**Candida albicans MRPL19 (Large ribosomal subunit protein uL11m)**

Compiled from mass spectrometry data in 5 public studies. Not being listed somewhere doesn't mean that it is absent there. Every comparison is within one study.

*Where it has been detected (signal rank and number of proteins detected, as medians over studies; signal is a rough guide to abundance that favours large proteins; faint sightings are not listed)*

cultured cells; #1000 of 3600 (3 studies, 890 to 1300)
bone marrow-derived macrophages (Mus musculus with Candida albicans); #3800 of 9300 (1 study)

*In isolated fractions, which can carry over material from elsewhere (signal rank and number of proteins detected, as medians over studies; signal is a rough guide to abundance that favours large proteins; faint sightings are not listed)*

cultured cells, mitochondria; #500 of 2000 (1 study)